## UDP-N-acetyl-D-glucosamine 6-dehydrogenase (wbpA), Pseudomonas aeruginosa

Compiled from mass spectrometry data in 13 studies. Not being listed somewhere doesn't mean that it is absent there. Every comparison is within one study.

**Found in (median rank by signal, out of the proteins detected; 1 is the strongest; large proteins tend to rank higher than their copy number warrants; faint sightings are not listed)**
cultured cells (Pseudomonas aeruginosa with Pseudomonas phage phiKZ) — no. 150 of 3000 (2 studies, 140 to 150)
cultured cells — no. 140 of 2400 (8 studies, middle half 110 to 180)
intracellular in epithelial cells (Pseudomonas aeruginosa with Homo sapiens) — no. 280 of 4200 (1 study)

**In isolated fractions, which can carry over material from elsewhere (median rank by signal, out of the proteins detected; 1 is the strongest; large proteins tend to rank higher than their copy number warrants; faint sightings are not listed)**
cultured cells, soluble fraction — no. 230 of 2200 (1 study)
cultured cells, membranes — no. 320 of 3600 (1 study)
cultured cells, extracellular vesicles — no. 260 of 1500 (2 studies, 220 to 300)